OsJ_10086 (Translocase of chloroplast) in Oryza sativa [B9F6P5]

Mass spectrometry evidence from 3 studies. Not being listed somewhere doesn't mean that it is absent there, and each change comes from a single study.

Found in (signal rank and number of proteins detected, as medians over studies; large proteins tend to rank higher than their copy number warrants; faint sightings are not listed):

* seed | no. 110 of 6000 (1 study)
* leaf | no. 2700 of 9100 (2 studies, 1500 to 3800)

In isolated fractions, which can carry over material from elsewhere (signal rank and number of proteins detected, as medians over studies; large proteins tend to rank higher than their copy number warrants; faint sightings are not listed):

* mature grain, starch granules | no. 48 of 1200 (1 study)

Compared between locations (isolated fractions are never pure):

* seed vs leaf — Oryza sativa — 24x higher (n=3)